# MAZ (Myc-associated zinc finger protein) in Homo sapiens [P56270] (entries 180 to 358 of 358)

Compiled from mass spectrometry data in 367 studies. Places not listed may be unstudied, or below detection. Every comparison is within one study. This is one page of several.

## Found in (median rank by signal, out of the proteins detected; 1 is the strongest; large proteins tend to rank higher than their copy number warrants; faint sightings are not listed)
• cortical organoids — no. 3900 of 6100 (1 study)
• astrocytes — no. 3800 of 5600 (1 study)
• tumor — no. 4000 of 6200 (1 study)
• RD cells — no. 4500 of 7700 (2 studies, 3000 to 5900)
• memory T cells — no. 3800 of 5500 (1 study)
• low-grade serous ovarian carcinoma cell lines — no. 3800 of 5500 (1 study)
• mesenchymal stem cells — no. 4400 of 7200 (2 studies, 4000 to 4700)
• SNU-C5 cells — no. 4600 of 8000 (1 study)
• H441 cells — no. 4500 of 7600 (1 study)
• trophectoderm-like cells — no. 4900 of 8600 (1 study)
• HepG2 cells — no. 4700 of 7900 (6 studies, 2300 to 5900)
• leukemic stem/progenitor cells — no. 4700 of 7800 (1 study)
• HMy2.C1R cells — no. 4700 of 7700 (1 study)
• thoracic aorta — no. 4400 of 6800 (1 study)
• AML cells — no. 4300 of 6300 (2 studies, 4100 to 4500)
• neural stem cells — no. 5000 of 8400 (2 studies, 4700 to 5300)
• A2780 cells — no. 4700 of 7300 (1 study)
• ovarian clear cell carcinoma cells — no. 4300 of 6100 (1 study)
• iPSC-derived retinal pigment epithelium — no. 4800 of 7600 (1 study)
• pancreatic cancer cells — no. 4300 of 6300 (1 study)
• BT-20 cells — no. 5000 of 8100 (1 study)
• HT-29 cells — no. 4800 of 7500 (3 studies, 4200 to 5200)
• DAOY cells — no. 4700 of 7000 (1 study)
• LNCaP AI cells — no. 4600 of 6700 (1 study)
• iPSC-derived midbrain progenitor cells — no. 4600 of 6700 (1 study)
• OECM-1 cells — no. 4600 of 6700 (1 study)
• renal proximal tubular epithelial cells (Homo sapiens with BK polyomavirus) — no. 4900 of 7500 (1 study)
• PANC-1 cells — no. 5200 of 8200 (2 studies, 4900 to 5400)
• VCaP cells — no. 4800 of 7100 (1 study)
• SUM159PT cells — no. 4900 of 7200 (1 study)
• A549 cells (Homo sapiens with Influenza A virus) — no. 5500 of 8800 (2 studies, 5000 to 6100)
• ARPE-19 cells — no. 5400 of 8300 (1 study)
• renal proximal tubular epithelial cells — no. 5100 of 7500 (1 study)
• NCI-H1568 cells — no. 5000 of 7200 (1 study)
• foreskin fibroblasts — no. 5600 of 9000 (1 study)
• iPSC-derived astrocytes (Homo sapiens with JC polyomavirus) — no. 5200 of 7600 (1 study)
• head and neck squamous cell carcinoma tumor — no. 5800 of 9200 (1 study)
• fibroblasts — no. 5300 of 7600 (1 study)
• cultured cancer cells — no. 5600 of 8300 (1 study)
• LNCaP cells — no. 6000 of 8800 (1 study)
• ovarian tumor — no. 6100 of 8900 (1 study)

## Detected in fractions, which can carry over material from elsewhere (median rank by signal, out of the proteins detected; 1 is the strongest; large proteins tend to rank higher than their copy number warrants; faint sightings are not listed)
• REH cells, nucleus — no. 250 of 1400 (1 study)
• Jurkat cells, nucleus — no. 450 of 1900 (1 study)
• HEK293 cells, nucleoplasm — no. 700 of 3700 (2 studies, 630 to 770)
• HEK293F cells, sucrose cushion pellet — no. 530 of 2000 (1 study)
• HEK293 cells, Sarkosyl-soluble fraction — no. 720 of 3300 (1 study)
• KBM-7 cells, chromatin — no. 900 of 3200 (1 study)

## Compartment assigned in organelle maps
• nucleus — NCI-H1975 cells, NCI-H2009 cells, SGBS preadipocytes, iNeurons
• chromatin — U2OS cells

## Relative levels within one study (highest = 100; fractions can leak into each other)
• haematopoietic and lymphoid cancer cell lines 100, bone cancer cell lines 81, autonomic ganglia cancer cell lines 69, upper aerodigestive tract cancer cell lines 64, down to pleura cancer cell lines 19
• MCF7 cells 100, HCC70 cells 97, HCC1187 cells 88, LCC2 cells 83, down to HCC1937 cells 57
• CAL-51 cells 100, MCF7 cells 93, HCC1143 cells 83, HCC1419 cells 64, down to HCC38 cells 49
• MDA-MB-453 cells 100, HCC1937 cells 68, HCC1599 cells 57, BT-549 cells 56, down to MDA-MB-231 cells 39
• embryoid bodies 100, induced pluripotent stem cells 95, foreskin fibroblasts 30
• induced pluripotent stem cells 100, HT-29 cells 62, RKO cells 29
• embryonic stem cells 100, embryoid bodies 70, foreskin fibroblasts 45
• embryonic stem cells 100, embryoid bodies 65, foreskin fibroblasts 51
• RS4;11 cells 100, NB4 cells 73, PLB-985 cells 67, THP-1 cells 65, down to Kasumi-1 cells 32
• CCRF-HSB-2 cells 100, MOLT-14 cells 65, MOLT-17 cells 65, RCH-ACV cells 65, down to CCRF-SB cells 29
• HEK293T cells 100, Jurkat cells 43, CAL-33 cells 32, SK-N-AS cells 17
• K562 cells 100, Jurkat cells 92, MCF7 cells 89, LPS141 cells 79, down to NCI-H2030 cells 48
• fractions of neural stem cells: nucleus 100, whole 20, cytosol 8

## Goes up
• day 25 vs day 0 of differentiation [human cerebral organoids derived from stem cells]: 1.4× (n=4)
• AAV5 triple transfection (72 h) vs mock transfection [human FreeStyle 293-F (HEK293) suspension cells]: 1.8× (n=3)
• hypoxia (1% O2, 1 week) vs normoxia (21% O2) [human HEK293 wild-type cells]: 1.6× (n=3)
• cysteine-free medium vs complete medium (24 h) [human HEK293T cells]: 1.7× (n=4)
• iPSC 201B7 vs parental dermal fibroblasts [human induced pluripotent stem cells 201B7 vs human dermal fibroblasts HDF1388 in culture]: quantified only in iPSC (n=3)
• hepatocellular carcinoma tumor vs adjacent non-tumor tissue [liver tissue from patients with hepatocellular carcinoma]: 2.2× (n=124)
• large cell neuroendocrine carcinoma vs adenocarcinoma [early-stage non-small cell lung cancer tumours]: 1.7× (n=10)
• long-term estrogen-deprived (LTED) vs parental, both serum-starved and unstimulated [human MCF7 breast cancer cells]: 2.2× (n=3)
• long-term estrogen-deprived (LTED) cells in their own estrogen-free medium vs parental cells in normal medium [human MCF7 breast cancer cells]: 2× (n=3)
• long-term estrogen deprivation vs parental regular medium [human MCF7 breast cancer cells]: 1.9× (n=3)

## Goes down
• 6 Gy irradiation (48 h) vs untreated, in PBRM1 knockout cells [human 1BR3-hTERT immortalized fibroblasts]: 2.1× (n=2)
• riboflavin-deficient vs 1 µM riboflavin medium, 144 h [human A375 melanoma cells]: 1.6× (n=5)
• bleomycin (60 ug/mL, 72 h) vs DMSO control [human A549 lung adenocarcinoma cells]: 2.2× (n=5)
• EBV infection (2 days) vs uninfected [primary B cells isolated from human peripheral blood and cultured]: 1.6× (n=3)
• EBV infection (4 days) vs uninfected [primary B cells isolated from human peripheral blood and cultured]: 3.9× (n=3)
• EBV infection (7 days) vs uninfected [primary B cells isolated from human peripheral blood and cultured]: 4× (n=3)
• EBV infection (14 days) vs uninfected [primary B cells isolated from human peripheral blood and cultured]: 4× (n=3)
• EBV infection (28 days) vs uninfected [primary B cells isolated from human peripheral blood and cultured]: 3.2× (n=3)
• RS-35d (20 µM, 24 h) vs DMSO vehicle [human BxPC-3 pancreatic ductal adenocarcinoma cells]: 2.4× (n=3)
• cortical organoids (IDMA medium) vs undifferentiated iPSCs [10-week cortical organoids differentiated from human induced pluripotent stem cells vs human induced pluripotent stem cells (UCLiOO017-A-1 line)]: 2.5× (n=3)
• miR-497-5p mimic vs negative control mimic [human DLD-1 colorectal cancer cells]: 1.7× (n=3)
• embryoid body differentiation vs undifferentiated stem cells [embryoid bodies differentiated from human H9 embryonic stem cells vs human H9 embryonic stem cells]: 1.4× (n=3)
• embryoid body differentiation vs undifferentiated stem cells [embryoid bodies differentiated from human HS980 embryonic stem cells vs human HS980 embryonic stem cells]: 1.5× (n=3)
• 5 µM FRB44 vs untreated [patient-derived GNS166 glioma stem cells cultured as adherent neural stem cell cultures]: 2.7× (n=4)
• 5 µM FRB56 vs untreated [patient-derived GNS166 glioma stem cells cultured as adherent neural stem cell cultures]: 2.9× (n=4)
• YRDC knockdown vs control knockdown, both in high threonine medium [human GSC456 glioblastoma stem cells]: 1.7× (n=4)
• gefitinib-resistant HCC827/GR vs parental HCC827 [human HCC827 lung adenocarcinoma cells]: 2× (n=3)
• formalin fixation vs fresh-frozen, 120 min heat incubation [human HEK293 cells]: 5.1× (n=4)
• chronic heat stress 39 °C for 4 days vs 37 °C, Hsp90α knockout [human HEK293T cells]: 1.6× (n=3)
• chronic heat stress 39 °C for 4 days vs 37 °C, Hsp90β knockout [human HEK293T cells]: 1.6× (n=3)
• MARCHF6 knockout vs non-targeting control [human HEK293T cells]: 1.5× (n=3)
• 14 days on 2D polystyrene vs day 0 [CD34-positive hematopoietic stem cells from mobilized peripheral blood of healthy donors, expanded in vitro]: 2× (n=4)
• 14 days on 3D PDMS scaffolds vs day 0 [CD34-positive hematopoietic stem cells from mobilized peripheral blood of healthy donors, expanded in vitro]: 2.5× (n=4)
• venetoclax-azacitidine resistant subline vs parental [human HL-60 acute myeloid leukemia cells]: 2.8× (n=4)
• dengue virus 2 infection vs mock, in empty-vector control cells [human Huh7.5 hepatoma cells transduced with lentivirus]: 2× (n=5)
• replicative senescent vs proliferative, both ATP-supplemented [NP-40-soluble fraction of human IMR90 lung fibroblasts]: quantified only in Proliferative ATP (n=4)
• induced hepatocytes vs iPSCs, both control [induced hepatocytes differentiated from human iPSCs in culture vs human induced pluripotent stem cells]: 4.2× (n=5)
• day 1 vs day 0 of neuronal differentiation [H9 human embryonic stem cells differentiating into induced neurons by NGN2 induction]: 2.2× (n=2)
• day 2 vs day 0 of neuronal differentiation [H9 human embryonic stem cells differentiating into induced neurons by NGN2 induction]: 2.8× (n=2)
• day 4 vs day 0 of neuronal differentiation [H9 human embryonic stem cells differentiating into induced neurons by NGN2 induction]: 2.8× (n=2)
• day 6 vs day 0 of neuronal differentiation [H9 human embryonic stem cells differentiating into induced neurons by NGN2 induction]: 2.8× (n=2); this study has 3 more such comparisons
• day 40 neurons vs undifferentiated iPSCs [human iPSC-derived NGN2-induced glial-free excitatory neurons (igNeurons) differentiated from iPSCs]: quantified only in iPSC day 0 (n=3)
• day 7 of neuronal induction vs undifferentiated iPSCs [human iPSC-derived cells carrying doxycycline-inducible NGN2, cultured feeder-free]: 2.4× (n=3)
• day 14 of neuronal induction vs undifferentiated iPSCs [human iPSC-derived cells carrying doxycycline-inducible NGN2, cultured feeder-free]: 2.7× (n=3)
• iPSC-derived endothelial cells (day 21) vs undifferentiated iPSCs [human iPSC-derived endothelial cells vs human induced pluripotent stem cells]: 29× (n=3)
• day 17 of differentiation vs day 0 [human induced pluripotent stem cells differentiated into keratinocytes in culture]: 4× (n=5)
• day 3 of neuronal differentiation vs undifferentiated iPSCs [human KOLF2.1J iPSCs differentiated into neurons in culture]: 1.6× (n=5)
• day 7 of neuronal differentiation vs undifferentiated iPSCs [human KOLF2.1J iPSCs differentiated into neurons in culture]: 2.3× (n=5)
• day 10 of neuronal differentiation vs undifferentiated iPSCs [human KOLF2.1J iPSCs differentiated into neurons in culture]: 4.3× (n=5)
• day 14 of neuronal differentiation vs undifferentiated iPSCs [human KOLF2.1J iPSCs differentiated into neurons in culture]: quantified only in day 0 (n=5)
• day 28 of neuronal differentiation vs undifferentiated iPSCs [human KOLF2.1J iPSCs differentiated into neurons in culture]: quantified only in day 0 (n=5)
• imatinib-resistant ImR vs parental K562, both drug-free [human K562 chronic myeloid leukemia cells and their imatinib-resistant derivative ImR]: 1.4× (n=4)
• 10-fold excess cysteine vs complete medium (24 h) [human K562 cells]: 1.5× (n=4)
• 10 nM R1881 vs ethanol vehicle [human LNCaP cells grown in charcoal-stripped serum medium]: 1.8× (n=3)
• tamoxifen-resistant (TAMR) cells with 4-hydroxytamoxifen vs parental cells in normal medium [human MCF7 breast cancer cells]: 1.6× (n=3)
• radioresistant vs parental (radiosensitive) [human MDA-MB-231 triple-negative breast cancer cells]: 2.6× (n=3)
• wheldone (1 µM, 24 h) vs DMSO [human OV231 ovarian cancer cells]: 1.6× (n=3)
• RMC-7977 (168 h) vs DMSO [human PANC-1 pancreatic cancer cells]: 1.6× (n=3)
• olaparib plus abiraterone vs olaparib alone (24 h) [patient-derived organoids from metastatic prostate cancer (line B110L)]: 1.6× (n=2)
• day 8 vs day 0 of neuronal induction, 2D culture [human ReNcell neural stem cells differentiated into neurons]: 2.1× (n=2)
• day 18 vs day 0 of neuronal induction, 3D culture [human ReNcell neural stem cells differentiated into neurons]: 1.9× (n=2)
• 48 h after enzymatic dissociation vs undissociated monolayer [human induced pluripotent stem cell-derived retinal pigment epithelium monolayers]: 1.3× (n=3)
• palbociclib 6 days vs 2 days [human RPE1 cells arrested in G1 with palbociclib]: 1.5× (n=3)
• palbociclib alone (enlarged) vs palbociclib plus Torin1 for 6 days [human RPE1 cells arrested in G1 with palbociclib]: 2.2× (n=3)
• enlarged cells vs contact-inhibited cells, both in palbociclib for 6 days [human RPE1 cells arrested in G1 with palbociclib]: 2× (n=3)
• retinoic acid (7 days) vs vehicle [human SH-SY5Y neuroblastoma cells]: quantified only in vehicle 7 d (n=3)
• differentiation for 10 days vs undifferentiated, wild type [human SH-SY5Y neuroblastoma cells]: 1.7× (n=3)
• 10-fold excess cysteine vs complete medium (24 h) [human SKBR3 cells]: 1.6× (n=3)
• 500 nM decitabine vs untreated [human SKOV3-IP1 ovarian cancer cells]: 3.2× (n=3)
• temozolomide for 6 days vs untreated [human U251 glioblastoma cells under continuous temozolomide treatment]: 1.6× (n=5)
• temozolomide for 10 days vs untreated [human U251 glioblastoma cells under continuous temozolomide treatment]: 1.6× (n=5)
• temozolomide for 13 days vs untreated [human U251 glioblastoma cells under continuous temozolomide treatment]: 1.6× (n=5)
• Nutlin-3a (24 h) vs DMSO, in parental cells [human U2OS osteosarcoma cells]: 2.3× (n=10)
• Nutlin-3a (24 h) vs DMSO, in RFX7 knock-out cells [human U2OS osteosarcoma cells]: 2.4× (n=10)
• TA shRNA knockdown vs no knockdown, both with doxycycline for 9 days [human WaGa Merkel cell carcinoma cells]: 2.2× (n=3)
• TA shRNA knockdown vs wild type (10 days) [human WaGa Merkel cell carcinoma cells]: 2.8× (n=3)

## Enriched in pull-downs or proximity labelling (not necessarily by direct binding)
• PU.1 ΔQ-BirA vs NLS-BirA [BirA fusion streptavidin pull-downs from human CTV-1 cells]: 3.6× (n=3)
• Sid bait pull-down vs resin without bait, untreated cells [Sid-bait resin pull-downs from human cultured cells]: 4.1× (n=3)
• PHB2-BirA*-Flag pull-down vs BirA*-Flag alone [streptavidin pull-downs from human cultured cells expressing BirA*-Flag fusions]: 4.2× (n=3)
• HDAC1-FLAG pull-down vs control pull-down [anti-FLAG pull-downs from human HAP1 cells]: 3.6× (n=3)
• SRBD1-HA pull-down vs parental cells without HA tag [anti-HA pull-downs from formaldehyde-crosslinked human HAP1 cells]: 2.8× (n=4)
• anti-p62 immunoprecipitation vs IgG control, trisomy 13 cells with bafilomycin A1 [immunoprecipitates from human HCT116 colon carcinoma cells]: quantified only in 13/3 p62 BafA1 (n=4)
• ZCCHC4-GFP pull-down vs GFP alone [anti-GFP pull-downs from human HEK293 cells expressing ZCCHC4-GFP vs anti-GFP pull-downs from human HEK293 cells expressing GFP]: quantified only in ZCCHC4-GFP (n=6)
• wild-type HA-N-MYC pull-down vs control pull-down [anti-HA pull-downs from human HEK293 cells]: 2.8× (n=2)
• P44L HA-N-MYC pull-down vs control pull-down [anti-HA pull-downs from human HEK293 cells]: 3.8× (n=2)
• EYA4-APEX vs cytosolic APEX [APEX proximity-labelling streptavidin pull-downs from human HEK293 cells expressing mu-opioid receptor]: 6.4× (n=3)
• GATAD1 S102P pull-down vs non-induced control [anti-FLAG pull-downs from human Flp-In T-REx HEK-293 cells expressing BirA-FLAG-GATAD1]: 2× (n=3)
• eGFP-FAN1 pull-down vs parental cells without GFP-FAN1 [GFP-Trap pull-downs from nuclear-enriched extracts of human HEK293 Flp-In T-REx cells]: 3.8× (n=4)
• FLAG-SCRIB pull-down vs control pull-down [anti-FLAG pull-downs from human HEK293T cells]: 21× (n=9)
• organic solvent extraction followed by Ti4+-IMAC capture vs total cell lysate [human 293T cells]: 17× (n=3)
• organic solvent extraction of cross-linked nucleic acid-protein complexes vs total cell lysate [human 293T cells]: 7.9× (n=3)
• Af1521 beads vs empty beads, with wild-type PARP14 expressed [Af1521 macrodomain pull-downs from human HEK293T cells expressing YFP-PARP14 vs empty control-bead pull-downs from human HEK293T cells expressing YFP-PARP14]: 4.6× (n=5, technical repeats)
• Af1521 beads vs empty beads, with macrodomain 1 mutant PARP14 expressed [Af1521 macrodomain pull-downs from human HEK293T cells expressing YFP-PARP14 vs empty control-bead pull-downs from human HEK293T cells expressing YFP-PARP14]: 3.4× (n=5, technical repeats)
• double-stranded DNA oligomer 033 pull-down vs beads only [lysates of interferon-treated, differentiated HBV-replicating HepG2H1.3 cells, pulled down with streptavidin beads]: 3.1× (n=4)
• EVI1 IP vs IgG IP, in 4x PLASS control cells [anti-EVI1 immunoprecipitates from nuclear lysates of human MUTZ3 cells vs IgG control immunoprecipitates from nuclear lysates of human MUTZ3 cells]: quantified only in EVI1 IP PLASS (n=3)
• EVI1 IP vs IgG IP, in 4x PLDLS cells [anti-EVI1 immunoprecipitates from nuclear lysates of human MUTZ3 cells vs IgG control immunoprecipitates from nuclear lysates of human MUTZ3 cells]: quantified only in EVI1 IP PLDLS (n=3)
• C/EBPα p30-BirA vs BirA alone [neutravidin pull-downs of biotinylated proteins from human NB4 cells expressing BirA ligase]: 4.1× (n=4)

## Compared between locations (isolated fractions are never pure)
• nucleus vs cytosol, resting cells [Homo sapiens CD4+ T cells]: 7.1× higher (n=3)
• nucleus vs cytoplasm in mock-infected cells [Homo sapiens cultured cells]: 7.1× higher (n=4)
• fibroblasts vs iPSCs [Homo sapiens]: 3.2× lower (n=3)
• foreskin fibroblasts vs H9 embryonic stem cells [Homo sapiens]: 2.2× lower (n=3)
• foreskin fibroblasts vs HS980 embryonic stem cells [Homo sapiens]: 1.9× lower (n=3)
• nuclear fraction vs cytoplasmic fraction [Homo sapiens HEK293F cells]: 3.3× higher (n=4)
• HT-29 cells vs iPSCs [Homo sapiens]: 1.5× lower (n=3)
• HUVECs vs iPSCs [Homo sapiens]: quantified only in iPSC (n=3)
• hiPS cells vs HEK293 cells, both carrying inducible KRAB-dCas9 [Homo sapiens]: 2.6× lower (n=3)
• nucleus vs whole cell input [human neural stem cells]: 4.8× higher (n=4)
• nucleus vs cytosol [human neural stem cells]: 12× higher (n=4)
• hSYN1::dTomato+ neurons vs SOX2::EGFP+ progenitors at day 40 [Homo sapiens]: 1.6× higher (n=3)
• RKO cells vs iPSCs [Homo sapiens]: 3.4× lower (n=3)

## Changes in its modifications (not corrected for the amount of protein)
• K298 acetylation (P56270): MS-275 (3 µM, 24 h) vs untreated [human HAP1 cells]: 1.5× lower (n=3)
• K370 acetylation (P56270): MS-275 (3 µM, 24 h) vs untreated [human HAP1 cells]: 1.6× lower (n=3)
• K370 acetylation (P56270): HDAC3 knockout with catalytically inactive HDAC3 vs wild type [human HAP1 cells]: 1.5× higher (n=3)
• K391 acetylation (P56270): MS-275 (3 µM, 24 h) vs untreated [human HAP1 cells]: 1.4× lower (n=3)
• S302 phosphorylation (P56270): 30 min anti-IgM stimulation vs unstimulated, both with DMSO solvent [human BL-2 Burkitt lymphoma cells]: 1.6× lower (n=2)
• S302 phosphorylation (P56270): LB-100 (4 µM, 12 h) vs untreated [human SW-480 colorectal adenocarcinoma cells]: quantified only in LB-100 (n=4)
• T213 phosphorylation (P56270): 30 min anti-IgM stimulation vs unstimulated, both with DMSO solvent [human BL-2 Burkitt lymphoma cells]: 10× lower (n=2)